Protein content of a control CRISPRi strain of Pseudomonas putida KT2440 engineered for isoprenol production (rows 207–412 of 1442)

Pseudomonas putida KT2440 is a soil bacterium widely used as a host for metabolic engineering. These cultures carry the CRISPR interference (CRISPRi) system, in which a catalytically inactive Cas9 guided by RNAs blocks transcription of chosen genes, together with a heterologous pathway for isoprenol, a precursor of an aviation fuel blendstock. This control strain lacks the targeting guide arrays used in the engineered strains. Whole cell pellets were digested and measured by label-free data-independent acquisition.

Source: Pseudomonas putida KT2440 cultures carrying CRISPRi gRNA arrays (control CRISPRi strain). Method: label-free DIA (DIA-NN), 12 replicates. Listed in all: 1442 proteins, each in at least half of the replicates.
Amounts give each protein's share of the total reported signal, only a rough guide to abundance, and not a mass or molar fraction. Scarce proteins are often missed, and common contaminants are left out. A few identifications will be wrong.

Rank	Gene	Protein id	Protein name	Amount (%)
207	iscS	Q88PK8	Cysteine desulfurase IscS	0.096
208	fabV	Q88E33	Enoyl-[acyl-carrier-protein] reductase [NADH]	0.096
209	dnaJ	Q88DU3	Chaperone protein DnaJ	0.095
210	rpsT	Q88Q95	Small ribosomal subunit protein bS20	0.095
211	rhlE	Q88D48	ATP-dependent RNA helicase RhlE	0.095
212	metG	Q88NV7	Methionine--tRNA ligase	0.093
213	metK	Q88D60	S-adenosylmethionine synthase	0.093
214	guaB	Q88P22	Inosine-5'-monophosphate dehydrogenase	0.092
215	rfbD	Q88LZ2	dTDP-4-dehydrorhamnose reductase	0.091
216	rpsR	Q88DE9	Small ribosomal subunit protein bS18	0.091
217	ahcY	A0A140FWS3	Adenosylhomocysteinase	0.091
218	davT	Q88RB9	5-aminovalerate aminotransferase DavT	0.09
219	accB	Q88QD5	Biotin carboxyl carrier protein of acetyl-CoA carboxylase	0.09
220	argS	Q88CU1	Arginine--tRNA ligase	0.09
221	PP_2304	Q88KI6	Periplasmic chaperone PpiD	0.089
222	prlC	Q88RN3	oligopeptidase A	0.089
223	cynT	Q88RM9	Carbonic anhydrase	0.085
224	lon-I	Q88MX5	Lon protease	0.085
225	davD	Q88RC0	Glutarate-semialdehyde dehydrogenase	0.085
226	tufA	Q88QP8	Elongation factor Tu-A	0.085
227	asd	Q88LE4	Aspartate-semialdehyde dehydrogenase	0.084
228	amaC	Q88GX7	Aminotransferase	0.084
229	secB	Q88CX7	Protein-export protein SecB	0.083
230	dapD	Q88MP1	2,3,4,5-tetrahydropyridine-2,6-dicarboxylate N-succinyltransferase	0.082
231	ansB	Q88K39	Glutaminase-asparaginase	0.082
232	ftsH	Q88DV1	ATP-dependent zinc metalloprotease FtsH	0.081
233	bamB	Q88PJ4	Outer membrane protein assembly factor BamB	0.081
234	rnr	Q88DE6	Ribonuclease R	0.081
235	livK	Q88NR4	Branched-chain amino acids ABC transporter-periplasmic leucine binding subunit	0.08
236	oprQ	Q88R66	Outer-membrane porin D	0.08
237	PP_0680	Q88Q18	endopeptidase La	0.079
238	PP_4867	Q88DF8	Branched-chain amino acid ABC transporter, periplasmic amino acid-binding protein (BraC-like)	0.078
239	trpE	Q88QS1	Anthranilate synthase component 1	0.078
240	sthA	Q88KY8	Soluble pyridine nucleotide transhydrogenase	0.078
241	trpA	Q88RP7	Tryptophan synthase alpha chain	0.077
242	slyD	Q88PS2	Peptidyl-prolyl cis-trans isomerase	0.077
243	tolB	P0A173	Tol-Pal system protein TolB	0.077
244	PP_1600	Q88MH1	Skp-like protein	0.077
245	PP_4332	Q88EX0	Chemotaxis protein CheW	0.076
246	ttg2D	Q88P91	Toluene tolerance protein	0.076
247	lptE	Q88DN0	LPS-assembly lipoprotein LptE	0.075
248	phoP	Q88NM1	Two component system DNA-binding transcriptional dual regulator	0.075
249	hisZ	Q88DD7	ATP phosphoribosyltransferase regulatory subunit	0.074
250	PP_3693	Q88GM8	Transcriptional regulator MvaT, P16 subunit	0.074
251	PP_2947	Q88IQ2	Transcriptional regulator MvaT, P16 subunit	0.074
252	PP_4981	Q88D47	UPF0312 protein PP_4981	0.074
253	argT	Q88EH7	Lysine / arginine / ornithine ABC transporter-periplasmic binding protein	0.074
254	secD	Q88PL5	Protein translocase subunit SecD	0.074
255	leuD	Q88LE7	3-isopropylmalate dehydratase small subunit	0.073
256	PP_1430	Q88MY8	Probable periplasmic serine endoprotease DegP-like	0.073
257	gyrB	Q88RW6	DNA gyrase subunit B	0.073
258	dapA	Q88NH2	4-hydroxy-tetrahydrodipicolinate synthase	0.072
259	suhB	Q88PL2	Inositol-1-monophosphatase	0.072
260	ftsA	Q88N72	Cell division protein FtsA	0.072
261	thiC	Q88DA5	Phosphomethylpyrimidine synthase	0.071
262	argC1	Q88QQ6	N-acetyl-gamma-glutamyl-phosphate reductase 1	0.071
263	argD	P59319	Acetylornithine aminotransferase	0.07
264	alaC	Q88PN2	Aminotransferase	0.07
265	mqo1	Q88PU7	Probable malate:quinone oxidoreductase 1	0.07
266	glnG	Q88CY1	DNA-binding transcriptional regulator NtrC	0.07
267	arcB	Q88P53	Ornithine carbamoyltransferase, catabolic	0.07
268	rpmD	Q88QL7	Large ribosomal subunit protein uL30	0.07
269	PP_1238	Q88NH1	Lipoprotein	0.07
270	cyoB	Q88PN6	Cytochrome bo(3) ubiquinol oxidase subunit 1	0.069
271	clpA	Q88FS5	ATP-dependent serine protease	0.069
272	hisS	Q88PJ6	Histidine--tRNA ligase	0.068
273	PP_1786	Q88LZ0	Glycosyl transferase	0.066
274	fklB-II	Q88M60	Peptidyl-prolyl cis-trans isomerase	0.066
275	secY	Q88QL5	Protein translocase subunit SecY	0.065
276	lepA	Q88MY7	Elongation factor 4	0.065
277	purM	Q88MA9	Phosphoribosylformylglycinamidine cyclo-ligase	0.065
278	bamA	Q88MH2	Outer membrane protein assembly factor BamA	0.064
279	PP_2084	Q88L51	Putative 4-hydroxy-4-methyl-2-oxoglutarate aldolase	0.064
280	pmbA	Q88PA8	Regulatory protease	0.064
281	hflK	Q88DD5	Protein HflK	0.063
282	lptD	A0A140FVZ0	LPS-assembly protein LptD	0.063
283	nuoF	Q88FH3	NADH-quinone oxidoreductase subunit F	0.062
284	PP_4203	Q88F95	Electron transfer flavoprotein-ubiquinone oxidoreductase	0.062
285	hisD	P59400	Histidinol dehydrogenase	0.061
286	purF	Q88LD5	Amidophosphoribosyltransferase	0.061
287	ppiC-II	Q88IC0	Peptidyl-prolyl cis-trans isomerase C (Rotamase C)	0.061
288	fpr-I	Q88MD5	ferredoxin--NADP(+) reductase	0.061
289	rpmF	Q88LL9	Large ribosomal subunit protein bL32	0.06
290	ribH	Q88QH6	6,7-dimethyl-8-ribityllumazine synthase	0.06
291	aldB-I	Q88QE9	Aldehyde dehydrogenase	0.06
292	PP_1291	Q88NC1	PhoH family protein	0.06
293	aroA	Q88M05	3-phosphoshikimate 1-carboxyvinyltransferase	0.06
294	rffG	Q88LZ1	dTDP-glucose 4,6-dehydratase	0.059
295	carA	Q88DU5	Carbamoyl phosphate synthase small chain	0.059
296	rpmA	Q88Q09	Large ribosomal subunit protein bL27	0.059
297	PP_1157	Q877U6	Acetolactate synthase	0.059
298	hflC	Q88DD6	Protein HflC	0.059
299	lpxC	Q88N71	UDP-3-O-acyl-N-acetylglucosamine deacetylase	0.059
300	serS	Q88FT2	Serine--tRNA ligase	0.058
301	purC	Q88NG9	Phosphoribosylaminoimidazole-succinocarboxamide synthase	0.058
302	gnuK	Q88HE4	Gluconokinase	0.058
303	rluB	A0A140FWP7	Pseudouridine synthase	0.058
304	ftsY	Q88CR9	Signal recognition particle receptor FtsY	0.057
305	zipA	Q88F24	Cell division protein ZipA	0.057
306	glgP	Q88CY8	Alpha-1,4 glucan phosphorylase	0.057
307	purT	Q88MW1	Formate-dependent phosphoribosylglycinamide formyltransferase	0.057
308	PP_3904	Q88G22	Transcriptional regulator	0.057
309	adhP	Q88G86	alcohol dehydrogenase	0.057
310	pgi2	Q88DW7	Glucose-6-phosphate isomerase 2	0.056
311	glnS	Q88IU5	Glutamine--tRNA ligase	0.056
312	PP_4684	Q88DY4	Aminoglycoside phosphotransferase domain-containing protein	0.056
313	hfq	Q88DD3	RNA-binding protein Hfq	0.055
314	pepN	Q88LB8	Aminopeptidase N	0.055
315	PP_1325	Q88N87	Lipoprotein	0.055
316	hom	Q88MU8	Homoserine dehydrogenase	0.055
317	hpf	P0A147	Ribosome hibernation promoting factor	0.054
318	ftsZ	Q59692	Cell division protein FtsZ	0.054
319	mmsB	Q88E02	3-hydroxyisobutyrate dehydrogenase	0.054
320	nadE	Q88DF6	NH(3)-dependent NAD(+) synthetase	0.054
321	pqqB	Q88QV5	Coenzyme PQQ synthesis protein B	0.054
322	atpH	Q88BX1	ATP synthase subunit delta	0.053
323	PP_1776	Q88M00	mannose-1-phosphate guanylyltransferase	0.053
324	PP_4944	Q88D83	Carbamoyltransferase	0.053
325	fur	Q88DT9	Ferric uptake regulation protein	0.053
326	grxD	Q88NX2	Glutaredoxin	0.053
327	serC	Q88M07	Phosphoserine aminotransferase	0.053
328	relA	Q88MB8	GTP pyrophosphokinase	0.053
329	gltD	Q88CV5	Glutamate synthase (NADPH) beta subunit	0.053
330	accD	Q88LD9	Acetyl-coenzyme A carboxylase carboxyl transferase subunit beta	0.052
331	hemB	Q88IT6	Delta-aminolevulinic acid dehydratase	0.052
332	dnaA	P0A116	Chromosomal replication initiator protein DnaA	0.052
333	nusG	Q88QP6	Transcription termination/antitermination protein NusG	0.052
334	cysK	Q88E95	Cysteine synthase	0.052
335	accA	Q88MG4	Acetyl-coenzyme A carboxylase carboxyl transferase subunit alpha	0.051
336	fadB	Q88L02	Fatty acid oxidation complex subunit alpha	0.051
337	dksA	Q88DX5	RNA polymerase-binding transcription factor DksA	0.051
338	pyrC	Q88NW7	Dihydroorotase	0.051
339	argB	P59300	Acetylglutamate kinase	0.05
340	infA	P65117	Translation initiation factor IF-1	0.05
341	rfbA	Q88LZ3	Glucose-1-phosphate thymidylyltransferase	0.05
342	pyrB	Q88D30	Aspartate carbamoyltransferase catalytic subunit	0.05
343	rpsS	Q88QN1	Small ribosomal subunit protein uS19	0.05
344	hisA	Q88R42	1-(5-phosphoribosyl)-5-[(5-phosphoribosylamino)methylideneamino] imidazole-4-carboxamide isomerase	0.049
345	cyoA	Q88PN7	Ubiquinol oxidase subunit 2	0.049
346	glyQ	Q88RR8	Glycine--tRNA ligase alpha subunit	0.049
347	dps	Q88NJ7	DNA-binding stress protein	0.049
348	PP_0396	P59351	UPF0229 protein PP_0396	0.049
349	gpmI	Q88CX4	2,3-bisphosphoglycerate-independent phosphoglycerate mutase	0.049
350	trpD	Q88QR7	Anthranilate phosphoribosyltransferase	0.049
351	acnA-II	Q88KF4	aconitate hydratase	0.048
352	serB	Q88DB8	Phosphoserine phosphatase	0.048
353	yidC	P0A140	Membrane protein insertase YidC	0.047
354	rpsO	Q88DV9	Small ribosomal subunit protein uS15	0.047
355	trpS	Q88NA1	Tryptophan--tRNA ligase	0.047
356	dnaN	P0A120	Beta sliding clamp	0.047
357	PP_0750	Q88PU8	Aminopeptidase	0.047
358	yiaD	Q88PS5	OmpA/MotB domain-containing protein	0.047
359	gltX	Q88LF6	Glutamate--tRNA ligase	0.047
360	hpd	Q88HC7	4-hydroxyphenylpyruvate dioxygenase	0.046
361	PP_3662	Q88GQ6	AMP nucleosidase	0.046
362	PP_0763	Q88PT5	Medium-chain-fatty-acid CoA ligase	0.046
363	mnmG	Q88RW8	tRNA uridine 5-carboxymethylaminomethyl modification enzyme MnmG	0.045
364	fbp	Q88CY9	Fructose-1,6-bisphosphatase class 1	0.045
365	fabA	Q88FC4	3-hydroxydecanoyl-[acyl-carrier-protein] dehydratase	0.045
366	PP_1502	Q88MR7	OmpA family protein	0.045
367	glmM	Q88DV3	Phosphoglucosamine mutase	0.045
368	galU	Q88GA4	UTP--glucose-1-phosphate uridylyltransferase	0.045
369	ispB	Q88Q11	Octaprenyl diphosphate synthase	0.044
370	ahpC	Q88K52	Alkyl hydroperoxide reductase C	0.044
371	ptsP	Q88CN5	phosphoenolpyruvate--protein phosphotransferase	0.044
372	PP_0766	Q88PT2	DUF1329 domain-containing protein	0.044
373	srmB	Q88ED3	ATP-dependent DEAD-box RNA helicase require for 50S ribosomal subunit biogenesis	0.044
374	PP_0913	Q88PD7	Imelysin-like domain-containing protein	0.044
375	cysS	Q88IU4	Cysteine--tRNA ligase	0.044
376	tyrS	Q88QQ2	Tyrosine--tRNA ligase	0.043
377	PP_2099	Q88L36	DUF469 domain-containing protein	0.043
378	uup	Q88L06	ATP-binding protein Uup	0.043
379	icd	Q88FS2	Isocitrate dehydrogenase	0.043
380	purD	Q88DK2	Phosphoribosylamine--glycine ligase	0.043
381	ilvH	Q88DY9	Acetolactate synthase small subunit	0.043
382	ycfJ	Q88PL3	Regulator of flagellation	0.042
383	artJ	Q88R52	L-arginine ABC transporter-periplasmic binding subunit	0.042
384	PP_0753	Q88PU5	Lipoprotein	0.042
385	PP_2233	Q88KQ7	Hydrolase, isochorismatase family	0.042
386	sseA	Q88CR2	3-mercaptopyruvate sulfurtransferase	0.042
387	PP_0500	Q88QJ2	dTDP-4-dehydrorhamnose reductase	0.042
388	der	Q88PJ3	GTPase Der	0.041
389	yejF	Q88FE7	Microcin C transporter-ATP binding subunit	0.041
390	pgm	Q88GY7	Phosphoglucomutase	0.041
391	mfd	Q88KZ1	Transcription-repair-coupling factor	0.041
392	ycgB	Q88QU1	Type IV piliation protein	0.041
393	rdgC	Q88M72	Recombination-associated protein RdgC	0.041
394	topA	Q88KZ9	DNA topoisomerase 1	0.04
395	gdhA	Q88Q23	Glutamate dehydrogenase	0.04
396	tolC	Q88EE6	Agglutination protein	0.04
397	obg	Q88Q08	GTPase Obg	0.04
398	PP_1399	Q88N17	Heme utilization protein	0.04
399	speC	Q88PI6	ornithine decarboxylase	0.04
400	minD	Q88M42	Septum site-determining protein MinD	0.04
401	PP_4178	Q88FC0	Dienelactone hydrolase family protein	0.039
402	ridA	Q88C80	Aminoacrylate/iminopropionate hydrolase/deaminase	0.039
403	hisG	Q88P87	ATP phosphoribosyltransferase	0.039
404	ctpA	Q88CX2	Carboxy-terminal-processing protease	0.039
405	rapA	Q88NR0	RNA polymerase-associated protein RapA	0.039
406	ppk	Q88CG4	Polyphosphate kinase	0.039
407	trxB	Q88PR2	Thioredoxin reductase	0.039
408	mcpG	Q88N45	Methyl-accepting chemotaxis protein McpG	0.039
409	pheS	Q88K23	Phenylalanine--tRNA ligase alpha subunit	0.038
410	yajC	Q88PL6	Sec translocon accessory complex subunit YajC	0.038
411	coaD	Q88CQ7	Phosphopantetheine adenylyltransferase	0.038
412	proI	Q88CT5	Pyrroline-5-carboxylate reductase	0.038